Candida albicans 14-3-3 protein homolog (BMH1)

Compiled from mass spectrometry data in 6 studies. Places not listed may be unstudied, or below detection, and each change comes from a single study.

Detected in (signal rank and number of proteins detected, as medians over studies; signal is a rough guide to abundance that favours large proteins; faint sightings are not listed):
* cultured cells [rank 64 of 3600 (3 studies, 57 to 86)]
* bone marrow-derived macrophages (Mus musculus with Candida albicans) [rank 360 of 9300 (1 study)]

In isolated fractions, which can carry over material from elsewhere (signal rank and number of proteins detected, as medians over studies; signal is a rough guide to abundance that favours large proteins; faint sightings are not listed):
* biofilm, extracellular vesicles [rank 88 of 400 (1 study)]
* cultured cells, mitochondria [rank 250 of 2000 (1 study)]